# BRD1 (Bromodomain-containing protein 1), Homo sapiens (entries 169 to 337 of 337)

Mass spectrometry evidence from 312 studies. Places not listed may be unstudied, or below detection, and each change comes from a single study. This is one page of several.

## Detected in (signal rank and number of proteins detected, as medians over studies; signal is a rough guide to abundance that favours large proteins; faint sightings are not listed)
  giant cell tumor of bone cells: #4500 of 7000 (1 study)
  THP-1 macrophages: #4500 of 7100 (1 study)
  mesenchymal stem cells: #4500 of 6900 (2 studies, 4300 to 4600)
  cultured cancer cells: #4900 of 8300 (1 study)
  ovarian clear cell carcinoma cells: #4300 of 6100 (1 study)
  K562 cells: #4800 of 7700 (5 studies, 3100 to 5000)
  mobilized peripheral blood CD34+ cells: #5000 of 8300 (1 study)
  SW480 cells: #4900 of 7900 (3 studies, 3000 to 5000)
  NCI-H1568 cells: #4700 of 7200 (1 study)
  A549 cells: #5000 of 8100 (6 studies, 3600 to 5300)
  MDA-MB-231 cells: #5400 of 9400 (3 studies, 2800 to 5700)
  OVCAR-8 cells: #4500 of 6600 (1 study)
  Ramos cells: #4500 of 6600 (1 study)
  DLD-1 cells: #5400 of 9300 (2 studies, 4700 to 6100)
  Hep3B2.1-7 cells: #4500 of 6600 (1 study)
  gastric cancer cell lines: #4800 of 7500 (1 study)
  fibroblasts (Homo sapiens with human cytomegalovirus): #4500 of 6600 (1 study)
  LPS141 cells: #5100 of 8200 (1 study)
  HUVEC: #5300 of 8900 (2 studies, 5200 to 5400)
  kidney tubular epithelial cells: #5400 of 9200 (1 study)
  MFM223 and MDA-MB-231 cells: #4700 of 6900 (1 study)
  leukemic stem/progenitor cells: #5000 of 7800 (1 study)
  SW1990 cells: #4800 of 7000 (1 study)
  LM2 cells: #5000 of 7400 (1 study)
  HaCaT cells: #5300 of 8400 (3 studies, 4500 to 5400)
  PSN1 cells: #5500 of 8900 (1 study)
  lentoid bodies: #5400 of 8700 (1 study)
  foreskin fibroblasts: #5000 of 7200 (1 study)
  glioblastoma cells: #5000 of 7200 (1 study)
  osteosarcoma cells: #5000 of 7100 (1 study)
  SK-MEL-147 cells: #5300 of 8000 (1 study)
  LS1034 cells: #5300 of 7900 (1 study)
  PANC-1 cells: #5600 of 8400 (1 study)
  brain endothelial cells: #5700 of 8500 (1 study)
  aortic endothelial cells: #5800 of 8600 (1 study)
  lung endothelial cells: #5900 of 8500 (1 study)
  colorectal tumor: #6700 of 10000 (1 study)

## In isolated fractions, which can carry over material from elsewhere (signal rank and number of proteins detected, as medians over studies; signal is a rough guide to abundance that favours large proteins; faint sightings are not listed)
  RPE1 cells, chromatin: #620 of 4600 (1 study)
  U2OS cells, chromatin: #610 of 3600 (2 studies, 600 to 630)
  HEK293 cells, chromatin: #720 of 4500 (1 study)
  MDA-MB-231 cells, mitochondria: #590 of 2100 (1 study)
  Huh7 cells, nucleus: #960 of 4200 (1 study)

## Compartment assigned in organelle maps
  nucleus: NCI-H1568 cells, NCI-H1975 cells, NCI-H2009 cells, NCI-H727 cells, HEK293 cells
  nucleus, including nucleolus: HCC827 cells, MCF7 cells, NCI-H322 cells, U251 cells

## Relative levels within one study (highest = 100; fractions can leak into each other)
  HCC1569 cells 100, HCC1187 cells 66, SK-BR-3 cells 63, HCC70 cells 61, down to HCC1954 cells 48
  embryoid bodies 100, induced pluripotent stem cells 61, foreskin fibroblasts 41
  induced pluripotent stem cells 100, HT-29 cells 57, RKO cells 23
  TT cells 100, COR-L24 cells 93, SU.86.86 cells 75, KYSE-270 cells 37
  induced pluripotent stem cells 100, iPSC-derived endothelial cells 7
  Jurkat cells 100, HEK293T cells 43, CAL-33 cells 41, SK-N-AS cells 16
  Jurkat cells 100, LPS141 cells 60, MCF7 cells 50, SK-MEL-147 cells 47, down to SK-MEL-2 cells 16
  fractions of neural stem cells: nucleus 100, cytosol 16, whole 7
  NOMO-1 cells 100, MOLM-16 cells 79, K562 cells 46

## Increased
  osteogenic induction for 14 days vs growth medium (day 0), mock control cells, in human ASC/TERT1 adipose-derived mesenchymal stem cells carrying an empty vector: 2.7x (n=3)
  osteogenic induction for 14 days vs growth medium (day 0), control shRNA cells, in human ASC/TERT1 adipose-derived mesenchymal stem cells carrying a control shRNA vector: 7.6x (n=3)
  triple-negative breast tumor vs matched adjacent non-tumor tissue, in surgically resected breast tissue from patients with triple-negative breast cancer: 1.9x (n=9)
  day 25 vs day 0 of differentiation, in human cerebral organoids derived from stem cells: 1.6x (n=4)
  embryoid bodies vs iPSCs, in embryoid bodies differentiated from human hi12 iPSCs vs human hi12 induced pluripotent stem cells: 1.5x (n=3)
  doxycycline-induced EWSR1-FLI1 knockdown vs untreated, in human EW-7 Ewing sarcoma cells with doxycycline-inducible EWSR1-FLI1 shRNA: 1.7x (n=3)
  neoplastic parenchyma vs histologically healthy acinar parenchyma, in microdissected parenchymal regions of pancreas from pancreatic ductal adenocarcinoma patients: 3.3x (n=9)
  chronic heat stress 39 °C for 1 day vs 37 °C, wild type, in human HEK293T cells: 1.8x (n=3)
  cPDS vs untreated, in human HEK293T cells: 1.8x (n=5)
  MG132 (from 2 h after infection) vs no MG132, in vaccinia virus infection at 12 h, in human HFFF-TERT fibroblasts: 1.3x (n=3)
  25 µM mitragynine (24 h) vs DMSO vehicle, in human HT-29 colorectal adenocarcinoma cells: 1.9x (n=5)
  50 µM mitragynine (24 h) vs DMSO vehicle, in human HT-29 colorectal adenocarcinoma cells: 2.4x (n=5)
  DMAG-17 (3 days) vs untreated, in proliferative early-passage human IMR90 lung fibroblasts: 1.5x (n=3)
  Ngn2-induced neurons (18 days) vs hiPSCs, in human hiPSC-derived Ngn2-induced neurons vs human hiPSCs: 1.9x (n=2)
  iPSC 201B7 vs parental dermal fibroblasts, in human induced pluripotent stem cells 201B7 vs human dermal fibroblasts HDF1388 in culture: quantified only in iPSC (n=3)
  day 3 of neuronal differentiation vs undifferentiated iPSCs, in human KOLF2.1J iPSCs differentiated into neurons in culture: 2.1x (n=5)
  day 7 of neuronal differentiation vs undifferentiated iPSCs, in human KOLF2.1J iPSCs differentiated into neurons in culture: 2.5x (n=5)
  day 10 of neuronal differentiation vs undifferentiated iPSCs, in human KOLF2.1J iPSCs differentiated into neurons in culture: 1.5x (n=5)
  day 5 vs day 0 of doxycycline-induced NGN3 differentiation, in human NGN3-inducible iPSC-derived neurons (NGN3m line) differentiated in culture: 2.2x (n=3)
  day 5 vs day 3 of doxycycline-induced NGN3 differentiation, in human NGN3-inducible iPSC-derived neurons (NGN3m line) differentiated in culture: 2.2x (n=3)
  day 7 of differentiation vs day 0 iPSCs, in human Ff-I01 iPSCs differentiated into hepatocyte-like cells in 2D culture: 1.6x (n=3)
  day 9 of differentiation vs day 0 iPSCs, in human Ff-I01 iPSCs differentiated into hepatocyte-like cells in 2D culture: 1.5x (n=3)
  activation for 6 h vs unstimulated, in human Jurkat T cells: 1.7x (n=3)
  doxycycline-induced EWSR1-FLI1 knockdown vs untreated, in human RD-ES Ewing sarcoma cells with doxycycline-inducible EWSR1-FLI1 shRNA: 1.9x (n=3)

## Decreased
  gemcitabine (20 nM, 24 h) vs untreated, in human A375 melanoma cells: 1.7x (n=3)
  EBV infection (4 days) vs uninfected, in primary B cells isolated from human peripheral blood and cultured: 1.5x (n=3)
  EBV infection (7 days) vs uninfected, in primary B cells isolated from human peripheral blood and cultured: 1.7x (n=3)
  EBV infection (14 days) vs uninfected, in primary B cells isolated from human peripheral blood and cultured: 1.7x (n=3)
  EBV infection (28 days) vs uninfected, in primary B cells isolated from human peripheral blood and cultured: 1.7x (n=3)
  cortical organoids (IDMA medium) vs undifferentiated iPSCs, in 10-week cortical organoids differentiated from human induced pluripotent stem cells vs human induced pluripotent stem cells (UCLiOO017-A-1 line): 3x (n=3)
  cortical organoids (BrainPhys medium) vs undifferentiated iPSCs, in 10-week cortical organoids differentiated from human induced pluripotent stem cells vs human induced pluripotent stem cells (UCLiOO017-A-1 line): 3.4x (n=3)
  menadione vs untreated, in human DU145 prostate cancer cells: 1.7x (n=4)
  DAP5 shRNA knockdown vs non-targeting shRNA, in human H9 embryonic stem cells grown on Matrigel after passage on mouse feeder fibroblasts: 2.1x (n=4)
  5 µM FRB44 vs untreated, in patient-derived GNS166 glioma stem cells cultured as adherent neural stem cell cultures: 2.8x (n=4)
  5 µM FRB56 vs untreated, in patient-derived GNS166 glioma stem cells cultured as adherent neural stem cell cultures: 2.6x (n=4)
  auxin-induced UPF1 depletion (24 h) vs DMSO, in human HCT116 cells with auxin-inducible degron-tagged UPF1: 1.5x (n=4)
  Orf9b expression vs mock, in TOM70 knockdown cells, in human HEK293 cells grown on glucose medium: quantified only in TOM70 KD mock (n=4)
  ATP5F1B knockout vs wild type, in human HEK293 cells: 1.6x (n=3)
  14 days on 2D polystyrene vs day 0, in CD34-positive hematopoietic stem cells from mobilized peripheral blood of healthy donors, expanded in vitro: 1.8x (n=4)
  14 days on 3D PDMS scaffolds vs day 0, in CD34-positive hematopoietic stem cells from mobilized peripheral blood of healthy donors, expanded in vitro: 2.1x (n=4)
  sodium butyrate (0.5 mM, 5 days) vs undifferentiated, in human HL-60 clone 15 cells: 2.8x (n=4)
  replicative senescent vs proliferative, in NP-40-insoluble fraction of human IMR90 lung fibroblasts: 1.5x (n=4)
  replicative senescent vs proliferative, both ATP-supplemented, in NP-40-insoluble fraction of human IMR90 lung fibroblasts: 1.7x (n=4)
  replicative senescent vs proliferative, in total lysate of human IMR90 lung fibroblasts: 1.8x (n=4)
  Inflachromene (5 days) vs untreated, in proliferative early-passage human IMR90 lung fibroblasts: 2x (n=3)
  serum starvation (0.01% FBS, 1 day) vs complete medium, in proliferative early-passage human IMR90 lung fibroblasts: 1.5x (n=3)
  replicative senescence vs proliferative cells, in human IMR90 lung fibroblasts: 1.6x (n=4)
  day 2 vs day 0 of neuronal differentiation, in H9 human embryonic stem cells differentiating into induced neurons by NGN2 induction: 1.4x (n=2)
  day 4 vs day 0 of neuronal differentiation, in H9 human embryonic stem cells differentiating into induced neurons by NGN2 induction: 1.6x (n=2)
  day 6 vs day 0 of neuronal differentiation, in H9 human embryonic stem cells differentiating into induced neurons by NGN2 induction: 1.4x (n=2)
  lesional psoriasis skin vs healthy control skin, in laser-microdissected inner epidermis (excluding stratum corneum) of human skin biopsies: 2x (n=8)
  day 60 vs day 5 of maturation, cTnC D65A mutant, in human iPSC-derived cardiomyocytes: 2.4x (n=3)
  iPSC-derived endothelial cells (day 21) vs undifferentiated iPSCs, in human iPSC-derived endothelial cells vs human induced pluripotent stem cells: 10x (n=3)
  day 17 of differentiation vs day 0, in human induced pluripotent stem cells differentiated into keratinocytes in culture: 1.6x (n=5)
  day 28 of neuronal differentiation vs undifferentiated iPSCs, in human KOLF2.1J iPSCs differentiated into neurons in culture: 1.6x (n=5)
  day 1 vs day 0 of doxycycline-induced NGN3 differentiation, in human NGN3-inducible iPSC-derived neurons (NGN3m line) differentiated in culture: 1.7x (n=3)
  day 17 of differentiation vs day 0 iPSCs, in human Ff-I01 iPSCs differentiated into hepatocyte-like cells in 2D culture: 1.8x (n=2)
  day 21 of differentiation vs day 0 iPSCs, in human Ff-I01 iPSCs differentiated into hepatocyte-like cells in 2D culture: 2.4x (n=3)
  chronic BRAF-inhibitor resistant vs parental, both DMSO-treated, in human K029A melanoma cells: 2.1x (n=3)
  10 nM R1881 vs ethanol vehicle, in human LNCaP cells grown in charcoal-stripped serum medium: 1.7x (n=3)
  palbociclib (7 days) vs DMSO, in serum-containing medium, in human MDA-MB-231 breast cancer cells: 1.8x (n=2)
  palbociclib (7 days) vs DMSO, serum-free medium for the last 24 h, in human MDA-MB-231 breast cancer cells: 1.8x (n=3)
  RMC-7977 (168 h) vs DMSO, in human PANC-1 pancreatic cancer cells: 1.5x (n=3)
  500 nM brequinar (7 days) vs DMSO, in human PaTu-8902 pancreatic cancer cells: 1.3x (n=3)
  5 uM brequinar (7 days) vs DMSO, in human PaTu-8902 pancreatic cancer cells: 2.3x (n=3)
  PC3 prostate cancer cells vs benign RWPE-1 cells, both in MEM, in human PC3 prostate cancer cells vs human RWPE-1 benign prostate epithelial cells: 2.5x (n=3)
  ZNF217 knockout vs wild type, in human RC-K8 lymphoma cell clones: 1.4x (n=4)
  day 8 vs day 0 of neuronal induction, 2D culture, in human ReNcell neural stem cells differentiated into neurons: 1.5x (n=2)
  day 18 vs day 0 of neuronal induction, 2D culture, in human ReNcell neural stem cells differentiated into neurons: 1.7x (n=2)
  palbociclib alone (enlarged) vs palbociclib plus Torin1 for 6 days, in human RPE1 cells arrested in G1 with palbociclib: 1.7x (n=3)
  enlarged cells vs contact-inhibited cells, both in palbociclib for 6 days, in human RPE1 cells arrested in G1 with palbociclib: 1.4x (n=3)
  FT671 vs DMSO, undifferentiated, in human SH-SY5Y neuroblastoma cells: 1.6x (n=3)
  differentiation for 10 days vs undifferentiated, wild type, in human SH-SY5Y neuroblastoma cells: 2.2x (n=3)
  MZ1-resistant vs parental, in human SUM159 breast cancer cells: quantified only in parental (n=4)

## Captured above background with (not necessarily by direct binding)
  mutant GFP-ELOF1 pull-down vs GFP alone, after UV, in GFP pull-downs from chromatin-enriched fractions of human cells: quantified only in ELOF1 mutant UV (n=4)
  guanidine-extracted ECM-enriched fraction vs tissue lysis buffer soluble fraction, in engineered vascular tissues (fibrin-based 3D hydrogels) from primary human aortic smooth muscle cells, deglycosylated: 5.4x (n=7)
  VPS72 antibody IP vs GFP antibody IP, in native mononucleosome chromatin immunoprecipitates from human HEK293T cells: quantified only in VPS72 IP (n=2)
  EV RNA-tagged pull-down vs control, 1 h co-incubation, in RNA-binding protein pull-downs from human Jurkat T cells co-incubated with EVs from RBE cells: 3x (n=3)
  EV RNA-tagged pull-down vs control, 3 h co-incubation, in RNA-binding protein pull-downs from human Jurkat T cells co-incubated with EVs from RBE cells: 4.8x (n=3)
  EV RNA-tagged pull-down vs control, 5 h co-incubation, in RNA-binding protein pull-downs from human Jurkat T cells co-incubated with EVs from RBE cells: 4.9x (n=3)
  MYB ChIP vs IgG ChIP, both DMSO-treated, in ChIP pull-downs of crosslinked chromatin from human Jurkat cells: 2.4x (n=4)
  MYB ChIP vs IgG ChIP, both dTAG-treated, in ChIP pull-downs of crosslinked chromatin from human Jurkat cells: 2.6x (n=4)
  His6-Max pull-down vs His6-GFP control pull-down, in His6-tagged bait pull-downs on m-IMAC columns from human MCF-7 cell lysate: 5.5x (n=3, technical repeats)
  CXXC1 pull-down vs IgG control, in anti-IgG, anti-CXXC1 and anti-SETD1 immunoprecipitations from human multiple myeloma cells: quantified only in CXXC1 IP (n=4)
  H3K9me3-targeted ProtA-Turbo vs IgG-targeted control, in streptavidin pull-downs after antibody-targeted ProtA-Turbo biotinylation in human U937 cells: 3.5x (n=3)

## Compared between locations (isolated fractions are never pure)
  nucleus vs cytosol, resting cells, in Homo sapiens CD4+ T cells: 8.1x higher (n=3)
  nucleus vs cytoplasm in mock-infected cells, in Homo sapiens cultured cells: 32x higher (n=4)
  foreskin fibroblasts vs HS980 embryonic stem cells, in Homo sapiens: 1.3x lower (n=3)
  nuclear vs cytoplasmic fraction, mock-infected, in Homo sapiens foreskin fibroblasts: 7.4x higher (n=3)
  nuclear fraction vs cytoplasmic fraction, in Homo sapiens HEK293F cells: quantified only in nucleus input (n=4)
  HT-29 cells vs iPSCs, in Homo sapiens: 1.7x lower (n=3)
  KURAMOCHI vs CAOV3 cells, in Homo sapiens: 2.2x lower (n=6)
  nucleus vs whole cell input, in human neural stem cells: 10x higher (n=4)
  nucleus vs cytosol, in human neural stem cells: 6.2x higher (n=4)
  RKO cells vs iPSCs, in Homo sapiens: 4.4x lower (n=3)

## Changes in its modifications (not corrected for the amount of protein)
  K418 acetylation (O95696): MS-275 (3 µM, 24 h) vs untreated, in human HAP1 cells: 1.3x lower (n=3)
  K903 acetylation (O95696): MS-275 (3 µM, 24 h) vs untreated, in human HAP1 cells: 1.4x lower (n=3)
  S1052 phosphorylation (O95696): LB-100 (4 µM, 12 h) vs untreated, in human SW-480 colorectal adenocarcinoma cells: 1.6x lower (n=4)
  S1055 phosphorylation (O95696): LB-100 (4 µM, 12 h) vs untreated, in human SW-480 colorectal adenocarcinoma cells: 1.8x lower (n=4)
  S128 phosphorylation (O95696): MRTX1257 (72 h) vs DMSO, in human NCI-H358 lung cancer cells: 1.6x lower (n=4)
  S128 phosphorylation (O95696): DYRK1B-SFB overexpression (doxycycline, 36 h) vs DYRK1B control line, in human RPE1 epithelial cells: 1.4x lower (n=2)
  S128 phosphorylation (O95696): DYRK1A(WT)-SFB overexpression vs parental, in human RPE-1 retinal pigment epithelial cells: 2x lower (n=4)
  S128 phosphorylation (O95696): kinase-dead DYRK1A(K188R)-SFB vs wild-type DYRK1A-SFB overexpression, in human RPE-1 retinal pigment epithelial cells: 1.6x higher (n=4)
  S18 phosphorylation (O95696): cisplatin for 24 h vs untreated, V5-CT45 cells, in human OVCAR5 ovarian cancer cells: 1.9x lower (n=4)
  S21 phosphorylation (O95696): LB-100 (4 µM, 12 h) vs untreated, in human SW-480 colorectal adenocarcinoma cells: 2x lower (n=4)
  S801 phosphorylation (O95696): vvDD-IL2 vaccinia virus infection vs mock, in human PANC-1 pancreatic carcinoma cells: 1.3x higher (n=4)
  S803 phosphorylation (O95696): 10% serum (10 min) vs untreated, in human HaCaT cells: 43x higher (n=4)
  S803 phosphorylation (O95696): cisplatin for 24 h vs untreated, V5-CT45 cells, in human OVCAR5 ovarian cancer cells: 3.7x higher (n=4)
  S803 phosphorylation (O95696): kinase-dead DYRK1A(K188R)-SFB vs wild-type DYRK1A-SFB overexpression, in human RPE-1 retinal pigment epithelial cells: 1.6x lower (n=4)
  S814 phosphorylation (O95696): 10% serum (10 min) vs untreated, in human HaCaT cells: 7.5x lower (n=4)
  S814 phosphorylation (O95696): cisplatin for 24 h vs untreated, V5-CT45 cells, in human OVCAR5 ovarian cancer cells: quantified only in CT45 untreated (n=4)
  S814 phosphorylation (O95696): DYRK1A(WT)-SFB overexpression vs parental, in human RPE-1 retinal pigment epithelial cells: 2.1x lower (n=4)
  S814 phosphorylation (O95696): kinase-dead DYRK1A(K188R)-SFB vs wild-type DYRK1A-SFB overexpression, in human RPE-1 retinal pigment epithelial cells: 2.1x higher (n=4)
  T804 phosphorylation (O95696): cisplatin for 24 h vs untreated, V5 control cells, in human OVCAR5 ovarian cancer cells: 3.2x higher (n=4)
  T804 phosphorylation (O95696): cisplatin for 24 h vs untreated, V5-CT45 cells, in human OVCAR5 ovarian cancer cells: 3.6x higher (n=4)
  T885 phosphorylation (O95696): 30 min anti-IgM stimulation vs unstimulated, both with DMSO solvent, in human BL-2 Burkitt lymphoma cells: 2x higher (n=2)